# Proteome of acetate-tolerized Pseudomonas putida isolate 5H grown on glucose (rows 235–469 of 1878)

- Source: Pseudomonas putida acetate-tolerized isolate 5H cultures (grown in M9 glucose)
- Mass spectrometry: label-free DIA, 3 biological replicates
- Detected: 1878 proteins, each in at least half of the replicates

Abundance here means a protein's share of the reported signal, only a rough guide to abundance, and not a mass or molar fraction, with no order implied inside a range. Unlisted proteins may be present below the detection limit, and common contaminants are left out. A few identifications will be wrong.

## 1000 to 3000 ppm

| Gene | Protein |
| --- | --- |
| asd | Aspartate-semialdehyde dehydrogenase |
| PP_0766 | DUF1329 domain-containing protein |
| PP_1238 | Lipoprotein, putative |
| PP_1325 | Lipoprotein, putative |
| PP_1791 | Aldolase/synthase, putative |
| secD | Protein translocase subunit SecD |
| tolB | Tol-Pal system protein TolB |
| trpA | Tryptophan synthase alpha chain |

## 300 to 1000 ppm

| Gene | Name |
| --- | --- |
| aapJ | General amino acid ABC transporter, periplasmic binding protein |
| accA | Acetyl-coenzyme A carboxylase carboxyl transferase subunit alpha |
| accB | Acetyl-CoA carboxylase, biotin carboxyl carrier protein |
| accD | Acetyl-coenzyme A carboxylase carboxyl transferase subunit beta |
| aceA | Isocitrate lyase |
| acnA | Aconitate hydratase |
| acsA1 | Acetyl-coenzyme A synthetase 1 |
| amn | AMP nucleosidase |
| ansB | Glutaminase-asparaginase |
| arcC | Carbamate kinase |
| argB | Acetylglutamate kinase |
| argC1 | N-acetyl-gamma-glutamyl-phosphate reductase 1 |
| argD | Acetylornithine aminotransferase |
| argJ | Arginine biosynthesis bifunctional protein ArgJ |
| aroB | 3-dehydroquinate synthase |
| aroF-1 | Phospho-2-dehydro-3-deoxyheptonate aldolase |
| aspA | Aspartate ammonia-lyase |
| atpC | ATP synthase epsilon chain |
| atpH | ATP synthase subunit delta |
| bamA | Outer membrane protein assembly factor BamA |
| bamB | Outer membrane protein assembly factor BamB |
| bfr | Ferroxidase |
| clpA | ATP-dependent Clp protease, ATP-binding subunit ClpA |
| clpP | ATP-dependent Clp protease proteolytic subunit |
| coaD | Phosphopantetheine adenylyltransferase |
| cobW | Cobalamin biosynthesis protein CobW |
| cspA-2 | Cold shock protein CspA |
| cyoA | Cytochrome o ubiquinol oxidase, subunit II |
| cyoB | Cytochrome o ubiquinol oxidase, subunit I |
| cysD | Sulfate adenylyltransferase subunit 2 |
| cysK | Cysteine synthase |
| cysS | Cysteine--tRNA ligase |
| dacA | D-alanyl-D-alanine carboxypeptidase |
| dapA | 4-hydroxy-tetrahydrodipicolinate synthase |
| dapB | 4-hydroxy-tetrahydrodipicolinate reductase |
| der | GTPase Der |
| dksA | RNA polymerase-binding transcription factor DksA |
| dnaA | Chromosomal replication initiator protein DnaA |
| dnaJ | Chaperone protein DnaJ |
| dnaN | Beta sliding clamp |
| fabD | Malonyl CoA-acyl carrier protein transacylase |
| fabF | 3-oxoacyl-[acyl-carrier-protein] synthase 2 |
| fabG | 3-oxoacyl-(Acyl-carrier-protein) reductase |
| fbp | Fructose-1,6-bisphosphatase class 1 |
| ffh | Signal recognition particle protein |
| fklB-1 | Peptidyl-prolyl cis-trans isomerase |
| fleQ | Transcriptional regulator FleQ |
| folD2 | Bifunctional protein FolD 2 |
| fpvA | Outer membrane ferripyoverdine receptor |
| fur | Transcriptional regulator Fur |
| galU | UTP--glucose-1-phosphate uridylyltransferase |
| gatA | Glutamyl-tRNA(Gln) amidotransferase subunit A |
| gatB | Aspartyl/glutamyl-tRNA(Asn/Gln) amidotransferase subunit B |
| gcvP1 | Glycine dehydrogenase (decarboxylating) 1 |
| gcvT-1 | Aminomethyltransferase |
| gdhA | Glutamate dehydrogenase |
| glcB | Malate synthase G |
| glmM | Phosphoglucosamine mutase |
| glmS | Glutamine--fructose-6-phosphate aminotransferase [isomerizing] |
| glmU | Bifunctional protein GlmU |
| glnS | Glutamine--tRNA ligase |
| gltX | Glutamate--tRNA ligase |
| glyQ | Glycine--tRNA ligase alpha subunit |
| gntP | Gluconate transporter |
| grpE | Protein GrpE |
| hemL | Glutamate-1-semialdehyde 2,1-aminomutase |
| hemY | HemY protein |
| hflC | Protein HflC |
| hflK | HflK protein |
| hfq | RNA-binding protein Hfq |
| hisA | 1-(5-phosphoribosyl)-5-[(5-phosphoribosylamino)methylideneamino] imidazole-4-carboxamide isomerase |
| hisC | Histidinol-phosphate aminotransferase |
| hisG | ATP phosphoribosyltransferase |
| hisS | Histidine--tRNA ligase |
| hisZ | ATP phosphoribosyltransferase regulatory subunit |
| hldE | Bifunctional protein HldE |
| hom | Homoserine dehydrogenase |
| hpf | Ribosome hibernation promoting factor |
| hscA | Chaperone protein HscA homolog |
| ilvN | Acetolactate synthase, small subunit |
| ispB | Octylprenyl diphosphate synthase |
| ispG | 4-hydroxy-3-methylbut-2-en-1-yl diphosphate synthase (flavodoxin) |
| katA | Catalase |
| kguK | 2-ketogluconate kinase |
| lepA | Elongation factor 4 |
| lipA | Lipoyl synthase |
| lon-1 | Lon protease |
| lptE | LPS-assembly lipoprotein LptE |
| lpxC | UDP-3-O-acyl-N-acetylglucosamine deacetylase |
| lsfA | Antioxidant protein LsfA |
| mcpQ | Methyl-accepting chemotaxis protein McpQ |
| metF | Methylenetetrahydrofolate reductase |
| metH | 5-methyltetrahydrofolate--homocysteine methyltransferase |
| mfd | Transcription-repair-coupling factor |
| minD | Site-determining protein |
| mmsB | 3-hydroxyisobutyrate dehydrogenase |
| mqo1 | Probable malate:quinone oxidoreductase 1 |
| murE | UDP-N-acetylmuramoyl-L-alanyl-D-glutamate--2,6-diaminopimelate ligase |
| murF | UDP-N-acetylmuramoyl-tripeptide--D-alanyl-D-alanine ligase |
| nadC | Nicotinate-nucleotide pyrophosphorylase |
| nadE | NH(3)-dependent NAD(+) synthetase |
| nrdB | Ribonucleoside-diphosphate reductase subunit beta |
| nspC | Carboxynorspermidine/carboxyspermidine decarboxylase |
| nuoB | NADH-quinone oxidoreductase subunit B |
| nuoF | NADH dehydrogenase I, F subunit |
| nusG | Transcription termination/antitermination protein NusG |
| obg | GTPase Obg |
| opgG | Glucans biosynthesis protein G |
| parB | Probable chromosome-partitioning protein ParB |
| pheA | Chorismate mutase/prephenate dehydratase |
| pheS | Phenylalanine--tRNA ligase alpha subunit |
| pmbA | PmbA protein |
| polA | DNA polymerase I |
| ppa | Inorganic pyrophosphatase |
| ppiC-2 | Peptidyl-prolyl cis-trans isomerase C |
| ppk | Polyphosphate kinase |
| PP_0154 | Acetyl-CoA hydrolase/transferase family protein |
| PP_0227 | Cysteine ABC transporter, periplasmic cysteine-binding protein, putative |
| PP_0245 | S1 RNA binding domain protein |
| PP_0258 | LysM domain protein |
| PP_0287 | AsmA domain-containing protein |
| PP_0570 | Extracellular protein, putative |
| PP_0586 | Heavy metal translocating P-type ATPase |
| PP_0680 | ATP-dependent protease, putative |
| PP_0693 | Chromosome partitioning protein ParA |
| PP_0753 | Lipoprotein, putative |
| PP_0763 | Medium-chain-fatty-acid CoA ligase |
| PP_0806 | Surface adhesion protein, putative |
| PP_0817 | Aminotransferase, class I |
| PP_0864 | Ornithine decarboxylase, putative |
| PP_0885 | Dipeptide ABC transporter, periplasmic peptide-binding protein |
| PP_0909 | Imelysin-like domain-containing protein |
| PP_0985 | Cold-shock domain family protein |
| PP_1014 | Aldose-ketose isomerase |
| PP_1081 | Glutaredoxin |
| PP_1210 | DNA-binding stress protein, putative |
| PP_1246 | Conserved domain protein |
| PP_1478 | Xenobiotic reductase, putative |
| PP_1635 | DNA-binding response regulator |
| PP_1661 | Dehydrogenase subunit, putative |
| PP_1770 | 3-phosphoshikimate 1-carboxyvinyltransferase |
| PP_1776 | Mannose-6-phosphate isomerase/mannose-1-phosphate guanylyltransferase |
| PP_1779 | Lipopolysaccharide ABC export system, ATP-binding protein |
| PP_1780 | Mannosyltransferase, putative |
| PP_1787 | Tetratricopeptide repeat protein |
| PP_2036 | Dihydrodipicolinate synthase, putative |
| PP_2131 | ABC transporter, ATP-binding protein |
| PP_2304 | Peptidylprolyl isomerase |
| PP_2336 | Aconitate hydratase, putative |
| PP_2648 | Universal stress protein family |
| PP_3089 | Type VI secretion system effector, Hcp1 family |
| PP_3090 | OmpA domain protein |
| PP_3100 | Type VI secretion protein |
| PP_3104 | Uncharacterized protein |
| PP_3106 | Uncharacterized protein |
| PP_3383 | Gluconate dehydrogenase, putative |
| PP_3443 | Glyceraldehyde-3-phosphate dehydrogenase, putative |
| PP_3578 | Phosphoglucomutase, alpha-D-glucose phosphate-specific |
| PP_3662 | Decarboxylase family protein |
| PP_3691 | DNA helicase-related protein |
| PP_3781 | Oxygen-independent Coproporphyrinogen III oxidase family protein |
| PP_3784 | Conserved domain protein |
| PP_4038 | Dihydroorotate dehydrogenase family protein |
| PP_4178 | Dienelactone hydrolase family protein |
| PP_4203 | Electron transfer flavoprotein-ubiquinone oxidoreductase, putative |
| PP_4305 | Periplasmic thiosulfate-binding protein |
| PP_4448 | Helicase HerA central domain-containing protein |
| PP_4486 | Basic amino acid ABC transporter, periplasmic basic amino acid-binding protein |
| PP_4532 | ATP-dependent RNA helicase, DEAD box family |
| PP_4684 | Aminoglycoside phosphotransferase domain-containing protein |
| PP_4944 | Carbamoyltransferase, NodU family |
| PP_4981 | UPF0312 protein PP_4981 |
| PP_5007 | Polyhydroxyalkanoate granule-associated protein GA2 |
| PP_5024 | Amino acid ABC transporter, periplasmic amino acid-binding protein |
| PP_5077 | SPOR domain-containing protein |
| PP_5234 | Nitrogen regulatory protein P-II |
| PP_5278 | Aldehyde dehydrogenase family protein |
| PP_5303 | Endoribonuclease |
| PP_5395 | N(4)-bis(aminopropyl)spermidine synthase C-terminal domain-containing protein |
| prc | Tail-specific protease prc |
| prfC | Peptide chain release factor 3 |
| proA | Gamma-glutamyl phosphate reductase |
| ptsP | Phosphoenolpyruvate-protein phosphotransferase PtsP |
| purC | Phosphoribosylaminoimidazole-succinocarboxamide synthase |
| purD | Phosphoribosylamine--glycine ligase |
| purE | N5-carboxyaminoimidazole ribonucleotide mutase |
| purT | Formate-dependent phosphoribosylglycinamide formyltransferase |
| putA | Bifunctional protein PutA |
| pyrB | Aspartate carbamoyltransferase catalytic subunit |
| pyrC | Dihydroorotase |
| pyrH | Uridylate kinase |
| qor-1 | Quinone oxidoreductase |
| rdgC | Recombination-associated protein RdgC |
| recA | Protein RecA |
| ribH | 6,7-dimethyl-8-ribityllumazine synthase |
| rmlA | Glucose-1-phosphate thymidylyltransferase |
| rmlB | dTDP-glucose 4,6-dehydratase |
| rmlC | dTDP-4-dehydrorhamnose 3,5-epimerase |
| rpmF | Large ribosomal subunit protein bL32 |
| rpmG | Large ribosomal subunit protein bL33 |
| rpsO | Small ribosomal subunit protein uS15 |
| secB | Protein-export protein SecB |
| secY | Protein translocase subunit SecY |
| serB | Phosphoserine phosphatase |
| serC | Phosphoserine aminotransferase |
| serS | Serine--tRNA ligase |
| speA | Biosynthetic arginine decarboxylase |
| sthA | Soluble pyridine nucleotide transhydrogenase |
| surA | Chaperone SurA |
| tal | Transaldolase |
| tgt | Queuine tRNA-ribosyltransferase |
| topA | DNA topoisomerase 1 |
| tpx | Probable thiol peroxidase |
| trhO | tRNA uridine(34) hydroxylase |
| trpE | Anthranilate synthase, component I |
| trpS | Tryptophan--tRNA ligase |
| trx-2 | Thioredoxin |
| trxB | Thioredoxin reductase |
| ttgB | Probable efflux pump membrane transporter TtgB |
| tyrS | Tyrosine--tRNA ligase |
| upp | Uracil phosphoribosyltransferase |
| uvrA | UvrABC system protein A |
| vacB | Ribonuclease R |
| yajC | Preprotein translocase, YajC subunit |
| ychF | Ribosome-binding ATPase YchF |
| ydiJ | D-2-hydroxyglutarate dehydrogenase |
| yidC | Membrane protein insertase YidC |